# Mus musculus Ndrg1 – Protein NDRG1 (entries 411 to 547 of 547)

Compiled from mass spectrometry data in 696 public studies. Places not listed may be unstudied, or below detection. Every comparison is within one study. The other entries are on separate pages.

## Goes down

* whole lenses of postnatal day 1 C57BL/6J mice | K6W-Ub transgenic vs wild type, at postnatal day 1 | 1.8-fold (n=3)
* Lin-negative leukemia stem cells sorted from spleens of leukemic mice | Slc6a6 (TauT) knockout vs wild type | 2.7-fold (n=5)
* liver of C57BL/6J mice | 4 weeks vs 1 week of age | 2-fold (n=10)
* mouse MBEC4 brain microvascular endothelial cells | GCN2iB vs DMSO, in normal arginine medium | 2.3-fold (n=3)
* mouse MBEC4 brain microvascular endothelial cells | GCN2iB vs DMSO, in low arginine medium | 1.6-fold (n=3)
* allograft tumors of mouse melanoma cells grown in C57BL/6 mice | Ndufs4 knockout vs non-targeting control | 1.6-fold (n=4)
* mouse MH22a hepatoma cells | tirapazamine-resistant subline (kept in 5 µM tirapazamine) vs parental line | 1.5-fold (n=3)
* mouse NIH/3T3 fibroblasts | cycloheximide vs control | 2.9-fold (n=4)
* oocytes isolated from mouse ovaries | postnatal day 5 vs day 2 | quantified only in P2 (n=6)
* sciatic nerve of 4-week-old male mice | spared nerve injury vs sham surgery, 14 days after | 1.6-fold (n=6)
* sorted male germ cells from mouse testis | zygotene vs leptotene spermatocytes | 3-fold (n=3)
* subcutaneous white adipose tissue of adult male C57BL/6 mice | high-fat diet vs control diet | 1.6-fold (n=6)
* in vitro differentiated Th17 T cells from mouse | Stat3 S727 mutant vs wild type | 2.1-fold (n=4)
* visceral white adipose tissue of adult male C57BL/6 mice | high-fat diet in low responders vs control diet | 1.9-fold (n=6)

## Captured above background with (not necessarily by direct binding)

* anti-FLAG pull-downs from Atg7 knockout mouse embryonic fibroblasts | ATG7(1) pull-down vs empty vector pull-down | 2.6-fold (n=3)

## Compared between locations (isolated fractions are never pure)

* Mus musculus 4T1 cells | big EVs vs small EVs | 2.2-fold lower (n=3)
* extracellular vesicles from mouse 4T1 breast cancer cells | MoVes vs small EVs | 5.3-fold lower (n=3)
* extracellular vesicles from mouse 4T1 breast cancer cells | MoVes vs large EVs | 20-fold lower (n=3)
* Mus musculus | abscess interface vs cortex, 10 days post infection | 7.6-fold lower (n=2)
* Mus musculus bone marrow monocytes | CD11b-high vs CD11b-low precursors, both from control mice | 1.5-fold higher (n=4)
* Mus musculus | brain capillary fraction vs whole brain lysate | 2.8-fold lower (n=4)
* Mus musculus | isolated brain endothelial cells vs full brain tissue | 1.5-fold higher (n=4)
* Mus musculus | secretory progenitors and deep crypt secretory cells vs stem cells | quantified only in SecPDG (n=3)
* Mus musculus | GFP-positive interneurons vs GFP-negative cells, both from sham mice | 5.3-fold lower (n=6)
* Mus musculus | GFP-positive interneurons vs GFP-negative cells, both sham | 6.2-fold lower (n=6)
* Mus musculus | cTECs vs mTECs | 1.5-fold higher (n=3)
* Mus musculus | dentate gyrus granule cells vs CA pyramidal cells | 3.8-fold lower (n=2)
* Mus musculus | dorsal spinal cord vs dorsal root ganglia | 1.5-fold lower (n=6)
* Mus musculus | kidney vs brain | 3.5-fold higher (n=2)
* Mus musculus | kidney vs brain | 3.8-fold higher (n=2)
* Mus musculus nuclear extract | kidney vs liver, ZT4 | 39-fold higher (n=3)
* Mus musculus nuclear extract | kidney vs liver, ZT7 | 59-fold higher (n=3)
* Mus musculus nuclear extract | kidney vs liver, ZT10 | 24-fold higher (n=3)
* Mus musculus | abscess vs cortex, 4 days post infection | 2.3-fold lower (n=3)
* Mus musculus | abscess vs cortex, 10 days post infection | 5.8-fold lower (n=2)
* Mus musculus | liver vs brain | 2.4-fold lower (n=2)
* Mus musculus | liver vs brain | 1.5-fold lower (n=2)
* Mus musculus | lung vs kidney | 44-fold lower (n=3)
* Mus musculus nuclear extract | lung vs liver, ZT7 | 1.8-fold higher (n=3)
* Mus musculus | sorted mast cells vs total peritoneal exudate cells | 5.5-fold higher (n=6)
* Mus musculus | podocytes vs endothelial cells | 2-fold lower (n=5)
* Mus musculus | preCFU-E vs preMegE, both wild type | 2.6-fold lower (n=3)
* Mus musculus | outer nuclear layer vs photoreceptor segments, in control mice | 1.6-fold higher (n=6)
* Mus musculus T-cell blasts | TIS vs parental cell lysate | 9.6-fold higher (n=3)
* Mus musculus T-cell blasts | exosomes vs parental cell lysate | 2.4-fold higher (n=3)
* Mus musculus T-cell blasts | exosomes vs parental cell lysate | 5.3-fold higher (n=3)
* Mus musculus | thymus vs spleen | 3.4-fold higher (n=3)

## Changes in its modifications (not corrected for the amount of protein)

* S2 phosphorylation (Q62433): mouse 3T3-L1 adipocytes differentiated in culture | dexamethasone vs untreated, both insulin-stimulated | 1.7-fold higher (n=4)
* S2 phosphorylation (Q62433): mouse 3T3-L1 adipocytes differentiated in culture | dexamethasone vs untreated, both unstimulated | 1.8-fold higher (n=4)
* S2 phosphorylation (Q62433): mouse Ba/F3 pro-B cells expressing JAK2 | ruxolitinib and EPO vs EPO alone, wild-type JAK2 | 1.7-fold higher (n=4)
* S2 phosphorylation (Q62433): mouse Ba/F3 pro-B cells expressing JAK2 V617F | Ybx1 shRNA knockdown vs non-targeting shRNA | 1.9-fold lower (n=4)
* S2 phosphorylation (Q62433): mouse Ba/F3 cells expressing FLT3-ITD with the insertion in the juxtamembrane domain | quizartinib (24 h) vs untreated | 1.8-fold higher (n=4)
* S2 phosphorylation (Q62433): quiescent primary lung fibroblasts from mice, grown to confluence in culture | 450 mOsm/l medium vs 350 mOsm/l control, both at 37 °C | 1.8-fold higher (n=2)
* S2 phosphorylation (Q62433): mouse NMuMG mammary epithelial cells stably expressing the indicated construct | Fgfr2 lacking exon 18 vs full-length Fgfr2 | 1.5-fold lower (n=4)
* S326 phosphorylation (Q62433): mouse 3T3-L1 adipocytes differentiated in culture | insulin (100 nM, 10 min) vs no insulin, in TNF-treated cells | 4.7-fold higher (n=4)
* S326 phosphorylation (Q62433): mouse 3T3-L1 adipocytes differentiated in culture | chronic insulin vs untreated, both insulin-stimulated | 3.9-fold higher (n=4)
* S326 phosphorylation (Q62433): mouse 3T3-L1 adipocytes differentiated in culture | TNF vs untreated, both insulin-stimulated | 4.9-fold higher (n=4)
* S326 phosphorylation (Q62433): ULK1/ULK2 double knockout mouse embryonic fibroblasts | HBSS starvation (1 h) vs fed DMEM, in ULK1-re-expressing cells | 5.1-fold lower (n=5)
* S326 phosphorylation (Q62433): hippocampus of adult male C57BL/6N mice | pilocarpine-induced status epilepticus vs mock treatment, both 24 h after, diazepam given to both | 1.7-fold higher (n=4)
* S326 phosphorylation (Q62433): quiescent primary lung fibroblasts from mice, grown to confluence in culture | 450 mOsm/l medium vs 350 mOsm/l control, both at 37 °C | 1.4-fold higher (n=2)
* S326 phosphorylation (Q62433): quiescent primary lung fibroblasts from mice, grown to confluence in culture | 32 °C vs 37 °C, both in 350 mOsm/l medium | 1.8-fold higher (n=2)
* S330 phosphorylation (Q62433): 3T3-L1 adipocytes differentiated in culture from fibroblasts | insulin stimulation vs no insulin, both untreated | 3.2-fold higher (n=4)
* S330 phosphorylation (Q62433): mouse 3T3-L1 adipocytes differentiated in culture | insulin (100 nM, 10 min) vs no insulin, in control cells | 7.2-fold higher (n=6)
* S330 phosphorylation (Q62433): mouse 3T3-L1 adipocytes differentiated in culture | insulin (100 nM, 10 min) vs no insulin, in chronic insulin-treated cells | 5.7-fold higher (n=4)
* S330 phosphorylation (Q62433): mouse 3T3-L1 adipocytes differentiated in culture | insulin (100 nM, 10 min) vs no insulin, in dexamethasone-treated cells | 4.7-fold higher (n=4)
* S330 phosphorylation (Q62433): mouse 3T3-L1 adipocytes differentiated in culture | insulin (100 nM, 10 min) vs no insulin, in TNF-treated cells | 2.3-fold higher (n=4); this study has 7 more such comparisons
* S330 phosphorylation (Q62433): mouse Ba/F3 pro-B cells expressing JAK2 | JAK2 V617F vs wild-type JAK2, both untreated | 1.7-fold higher (n=4)
* S330 phosphorylation (Q62433): mouse Ba/F3 cells expressing FLT3-ITD with the insertion in the juxtamembrane domain | quizartinib (24 h) vs untreated | 1.9-fold lower (n=4)
* S330 phosphorylation (Q62433): ULK1/ULK2 double knockout mouse embryonic fibroblasts | HBSS starvation (1 h) vs fed DMEM, in ULK1-re-expressing cells | 1.9-fold lower (n=5)
* S330 phosphorylation (Q62433): TRF2ts Trf2-/-;p53-/- mouse embryonic fibroblasts | LB100 vs control shRNA without drug, both after 3 h telomere uncapping at 37 °C | 6.9-fold higher (n=3)
* S330 phosphorylation (Q62433): immortalised PER2::LUC mouse embryonic fibroblasts | 9 µM SP600125 (24 h) vs vehicle | 3.1-fold lower (n=4)
* S330 phosphorylation (Q62433): mouse embryonic stem cells (E14TG2a) differentiated towards epiblast-like cells | 72 h of epiblast-like cell induction vs untreated | 8.9-fold lower (n=4)
* S330 phosphorylation (UID39689): mouse IB10 embryonic stem cells | 1 Gy X-rays vs unirradiated, 5 min after irradiation | 1.5-fold higher (n=6)
* S330 phosphorylation (Q62433): quiescent primary lung fibroblasts from mice, grown to confluence in culture | 450 mOsm/l medium vs 350 mOsm/l control, both at 37 °C | 1.5-fold higher (n=2)
* S330 phosphorylation (Q62433): quiescent primary lung fibroblasts from mice, grown to confluence in culture | 32 °C vs 37 °C, both in 350 mOsm/l medium | 1.3-fold higher (n=2)
* S330 phosphorylation (Q62433): mouse NIH3T3 cell clones stably expressing human Erk1 | BVD-523 vs no inhibitor, wild-type Erk1, day 3 | 4.4-fold lower (n=3)
* S330 phosphorylation (Q62433): mouse NIH3T3 cell clones stably expressing human Erk1 | BVD-523 vs no inhibitor, Erk1 R84S, day 3 | 3.6-fold lower (n=3)
* S332 phosphorylation (Q62433): mouse 3T3-L1 adipocytes differentiated in culture | insulin (100 nM, 10 min) vs no insulin, in control cells | 5.1-fold higher (n=6)
* S332 phosphorylation (Q62433): left ventricle tissue of adult mice | enalapril and metoprolol vs saline, in sham-operated mice | 9.7-fold lower (n=6)
* S332 phosphorylation (Q62433): liver of adult male fasted mice with inducible hepatocyte-specific Lkb1 deletion or Cre-negative Lkb1 flox littermate controls | hepatocyte Lkb1 knockout vs wild type, fasted | quantified only in Lkb1 KO fasted (n=4)
* S332 phosphorylation (Q62433): quiescent primary lung fibroblasts from mice, grown to confluence in culture | 450 mOsm/l medium vs 350 mOsm/l control, both at 37 °C | 1.6-fold higher (n=2)
* S333 phosphorylation (Q62433): mouse 3T3-L1 adipocytes differentiated in culture | insulin (100 nM, 10 min) vs no insulin, in control cells | 7.4-fold higher (n=6)
* S333 phosphorylation (Q62433): mouse 3T3-L1 adipocytes differentiated in culture | insulin (100 nM, 10 min) vs no insulin, in MPQ-treated cells | 4.5-fold higher (n=4)
* S333 phosphorylation (Q62433): mouse 3T3-L1 adipocytes differentiated in culture | dexamethasone vs untreated, both unstimulated | 3.9-fold higher (n=4)
* S333 phosphorylation (Q62433): mouse 3T3-L1 adipocytes differentiated in culture | TNF vs untreated, both unstimulated | 6.3-fold higher (n=4)
* S333 phosphorylation (Q62433): mouse embryonic stem cells (E14TG2a) differentiated towards epiblast-like cells | 72 h of epiblast-like cell induction vs untreated | 13-fold lower (n=4)
* S333 phosphorylation (Q62433): quiescent primary lung fibroblasts from mice, grown to confluence in culture | 450 mOsm/l medium vs 350 mOsm/l control, both at 37 °C | 1.5-fold higher (n=2)
* S333 phosphorylation (Q62433): quiescent primary lung fibroblasts from mice, grown to confluence in culture | 32 °C vs 37 °C, both in 350 mOsm/l medium | 1.3-fold higher (n=2)
* S333 phosphorylation (Q62433): mouse NIH3T3 cell clones stably expressing human Erk1 | BVD-523 vs no inhibitor, wild-type Erk1, day 3 | 5.2-fold lower (n=3)
* S333 phosphorylation (Q62433): mouse NIH3T3 cell clones stably expressing human Erk1 | BVD-523 vs no inhibitor, Erk1 R84S, day 3 | 3.9-fold lower (n=3)
* S336 phosphorylation (Q62433): mouse Ba/F3 pro-B cells expressing JAK2 | JAK2 V617F vs wild-type JAK2, both untreated | 1.5-fold higher (n=4)
* S336 phosphorylation (Q62433): mouse Ba/F3 pro-B cells expressing JAK2 V617F | MEK inhibitor vs DMSO | 2.9-fold lower (n=4)
* S336 phosphorylation (Q62433): ULK1/ULK2 double knockout mouse embryonic fibroblasts | HBSS starvation (1 h) vs fed DMEM, in ULK1-re-expressing cells | 2.9-fold lower (n=5)
* S336 phosphorylation (Q62433): quiescent primary lung fibroblasts from mice, grown to confluence in culture | 450 mOsm/l medium vs 350 mOsm/l control, both at 37 °C | 1.7-fold higher (n=2)
* S342 phosphorylation (Q62433): mouse 3T3-L1 adipocytes differentiated in culture | insulin (100 nM, 10 min) vs no insulin, in dexamethasone-treated cells | quantified only in dex insulin (n=4)
* S342 phosphorylation (Q62433): hippocampus of adult male C57BL/6N mice | pilocarpine-induced status epilepticus vs mock treatment, both 24 h after, diazepam given to both | 1.3-fold higher (n=4)
* S342 phosphorylation (Q62433): quiescent primary lung fibroblasts from mice, grown to confluence in culture | 450 mOsm/l medium vs 350 mOsm/l control, both at 37 °C | 1.9-fold higher (n=2)
* S342 phosphorylation (Q62433): quiescent primary lung fibroblasts from mice, grown to confluence in culture | 32 °C vs 37 °C, both in 350 mOsm/l medium | 1.4-fold higher (n=2)
* S344 phosphorylation (Q62433): cortex of 4-6 week-old mice | TrkC D240A;D242A knock-in vs wild type | 2-fold lower (n=4)
* S344 phosphorylation (Q62433): quiescent primary lung fibroblasts from mice, grown to confluence in culture | 450 mOsm/l medium vs 350 mOsm/l control, both at 37 °C | 1.5-fold higher (n=2)
* S347 phosphorylation (Q62433): cultured hippocampal neurons from mouse embryos (DIV21) | high KCl (56 mM, 5 min) vs low KCl (5.6 mM, 5 min) | 1.8-fold higher (n=4)
* S352 phosphorylation (Q62433): mouse Ba/F3 pro-B cells expressing JAK2 | EPO vs untreated, wild-type JAK2 | 4.6-fold lower (n=4)
* S352 phosphorylation (Q62433): hippocampus of adult male C57BL/6N mice | pilocarpine-induced status epilepticus vs mock treatment, both 4 h after, diazepam given to both | 1.4-fold higher (n=4)
* S352 phosphorylation (Q62433): quiescent primary lung fibroblasts from mice, grown to confluence in culture | 450 mOsm/l medium vs 350 mOsm/l control, both at 37 °C | 3.1-fold higher (n=2)
* S352 phosphorylation (Q62433): mouse NIH3T3 cell clones stably expressing human Erk1 | day 3 vs day 1 after plating, wild-type Erk1 | 6.9-fold higher (n=3)
* S354 phosphorylation (Q62433): cortex of 4-6 week-old mice | TrkC D240A;D242A knock-in vs wild type | 1.9-fold lower (n=4)
* S360 phosphorylation (Q62433): hippocampus of adult male C57BL/6N mice | pilocarpine-induced status epilepticus vs mock treatment, both 4 h after, diazepam given to both | 1.6-fold lower (n=4)
* S362 phosphorylation (Q62433): mouse Ba/F3 pro-B cells expressing JAK2 | JAK2 V617F vs wild-type JAK2, both untreated | 1.7-fold lower (n=4)
* S364 phosphorylation (Q62433): mouse Ba/F3 pro-B cells expressing JAK2 | JAK2 V617F vs wild-type JAK2, both untreated | 19-fold lower (n=4)
* S364 phosphorylation (Q62433): cortex of 4-6 week-old mice | TrkC D240A;D242A knock-in vs wild type | 1.6-fold lower (n=4)
* S367 phosphorylation (Q62433): hippocampus of adult male C57BL/6N mice | pilocarpine-induced status epilepticus vs mock treatment, both 24 h after, diazepam given to both | 2.1-fold higher (n=4)
* T328 phosphorylation (Q62433): 3T3-L1 adipocytes differentiated in culture from fibroblasts | insulin stimulation vs no insulin, both untreated | 5.8-fold higher (n=4)
* T328 phosphorylation (Q62433): ULK1/ULK2 double knockout mouse embryonic fibroblasts | HBSS starvation (1 h) vs fed DMEM, in ULK1-re-expressing cells | 6.8-fold lower (n=5)
* T328 phosphorylation (Q62433): TRF2ts Trf2-/-;p53-/- mouse embryonic fibroblasts | LB100 vs control shRNA without drug, both after 3 h telomere uncapping at 37 °C | 5.3-fold higher (n=3)
* T328 phosphorylation (Q62433): quiescent primary lung fibroblasts from mice, grown to confluence in culture | 450 mOsm/l medium vs 350 mOsm/l control, both at 37 °C | 1.7-fold higher (n=2)
* T328 phosphorylation (Q62433): quiescent primary lung fibroblasts from mice, grown to confluence in culture | 32 °C vs 37 °C, both in 350 mOsm/l medium | 1.4-fold higher (n=2)
* T328 phosphorylation (Q62433): mouse NIH3T3 cell clones stably expressing human Erk1 | BVD-523 vs no inhibitor, Erk1 R84S, day 3 | 3.4-fold lower (n=3)
* T335 phosphorylation (Q62433): mouse 3T3-L1 adipocytes differentiated in culture | insulin (100 nM, 10 min) vs no insulin, in MPQ-treated cells | 4.4-fold higher (n=4)
* T335 phosphorylation (Q62433): ULK1/ULK2 double knockout mouse embryonic fibroblasts | HBSS starvation (1 h) vs fed DMEM, in ULK1-re-expressing cells | 3-fold lower (n=5)
* T335 phosphorylation (Q62433): quiescent primary lung fibroblasts from mice, grown to confluence in culture | 450 mOsm/l medium vs 350 mOsm/l control, both at 37 °C | 1.8-fold higher (n=2)
* T346 phosphorylation (Q62433): hippocampus of adult male C57BL/6N mice | pilocarpine-induced status epilepticus vs mock treatment, both 4 h after, diazepam given to both | 1.3-fold higher (n=4)
* T346 phosphorylation (Q62433): hippocampus of adult male C57BL/6N mice | pilocarpine-induced status epilepticus vs mock treatment, both 24 h after, diazepam given to both | 1.9-fold higher (n=4)
* T356 phosphorylation (Q62433): mouse 3T3-L1 adipocytes differentiated in culture | insulin (100 nM, 10 min) vs no insulin, in chronic insulin-treated cells | 16-fold higher (n=4)
* T356 phosphorylation (Q62433): mouse 3T3-L1 adipocytes differentiated in culture | insulin (100 nM, 10 min) vs no insulin, in dexamethasone-treated cells | 20-fold higher (n=4)
* T356 phosphorylation (Q62433): mouse 3T3-L1 adipocytes differentiated in culture | dexamethasone vs untreated, both insulin-stimulated | 2.3-fold higher (n=4)
* T366 phosphorylation (Q62433): mouse Ba/F3 pro-B cells expressing JAK2 | JAK2 V617F vs wild-type JAK2, both untreated | 2.5-fold lower (n=4)
* T366 phosphorylation (Q62433): ULK1/ULK2 double knockout mouse embryonic fibroblasts | HBSS starvation (1 h) vs fed DMEM, in ULK1-re-expressing cells | 7-fold lower (n=5)
* T366 phosphorylation (Q62433): hearts of 15-week-old male FVB mice | ErbB2 knock-in with ERRα knockout vs wild type | 2.2-fold higher (n=5)
* T366 phosphorylation (Q62433): hippocampus of adult male C57BL/6N mice | pilocarpine-induced status epilepticus vs mock treatment, both 24 h after, diazepam given to both | 2.1-fold higher (n=4)
* T366 phosphorylation (Q62433): mouse NMuMG mammary epithelial cells stably expressing the indicated construct | Fgfr2 lacking exon 18 overexpression vs GFP | 1.8-fold higher (n=4)
* T366 and/or S367 phosphorylation (Q62433): quiescent primary lung fibroblasts from mice, grown to confluence in culture | 450 mOsm/l medium vs 350 mOsm/l control, both at 37 °C | 1.9-fold higher (n=2)
* T366 and/or S367 phosphorylation (Q62433): quiescent primary lung fibroblasts from mice, grown to confluence in culture | 32 °C vs 37 °C, both in 350 mOsm/l medium | 1.4-fold higher (n=2)
* T375 phosphorylation (Q62433): mouse 3T3-L1 adipocytes differentiated in culture | insulin (100 nM, 10 min) vs no insulin, in dexamethasone-treated cells | 1.7-fold higher (n=4)
* T375 phosphorylation (Q62433): mouse Ba/F3 pro-B cells expressing JAK2 | ruxolitinib and EPO vs EPO alone, wild-type JAK2 | 1.7-fold higher (n=4)
* T375 phosphorylation (Q62433): ULK1/ULK2 double knockout mouse embryonic fibroblasts | HBSS starvation (1 h) vs fed DMEM, in ULK1-re-expressing cells | 3.8-fold lower (n=5)
* T375 phosphorylation (Q62433): quiescent primary lung fibroblasts from mice, grown to confluence in culture | 32 °C vs 37 °C, both in 350 mOsm/l medium | 1.6-fold higher (n=2)
* T375 phosphorylation (Q62433): mouse NIH3T3 cell clones stably expressing human Erk1 | BVD-523 vs no inhibitor, Erk1 R84S, day 3 | 2.9-fold lower (n=3)